# Drosophila melanogaster Dmel\CG3847 – LD24968p [Q9W403]

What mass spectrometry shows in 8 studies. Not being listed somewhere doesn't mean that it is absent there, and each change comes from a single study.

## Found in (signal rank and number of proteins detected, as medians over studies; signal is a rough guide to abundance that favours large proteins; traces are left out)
S2R+ cells  #2500 of 4200 (1 study)
larva  #2800 of 5100 (2 studies, 2400 to 3200)
head  #3400 of 5800 (2 studies, 3200 to 3500)
prepupa  #4700 of 6900 (1 study)

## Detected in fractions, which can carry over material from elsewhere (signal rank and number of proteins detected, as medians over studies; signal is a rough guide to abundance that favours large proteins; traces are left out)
L2-4 cells, chromatin  #640 of 3400 (1 study)
embryo, nucleus  #690 of 3600 (1 study)
L2-4 cells, soluble nuclear extract  #940 of 3800 (1 study)

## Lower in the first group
P. entomophila infection (16 h) vs uninfected — dissected guts of adult female Drosophila melanogaster — 2.3x (n=5)
Fl(2)d knockdown vs lacZ control knockdown — Drosophila S2R+ cells — 1.8x (n=4)